== CPSF7 Cleavage and polyadenylation specific factor 7, Equus caballus ==

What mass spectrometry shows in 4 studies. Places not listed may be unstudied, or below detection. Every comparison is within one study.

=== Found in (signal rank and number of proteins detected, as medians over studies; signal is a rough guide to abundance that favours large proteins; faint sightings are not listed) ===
superficial digital flexor tendon; rank 1600 of 4600 (1 study)
common digital extensor tendon; rank 1600 of 3800 (1 study)
deep digital flexor tendon; rank 1900 of 3900 (1 study)
endometrium; rank 1300 of 2000 (1 study)
articular cartilage; rank 1900 of 3000 (1 study)
right atrium; rank 3200 of 4800 (1 study)
left atrium; rank 3100 of 4500 (1 study)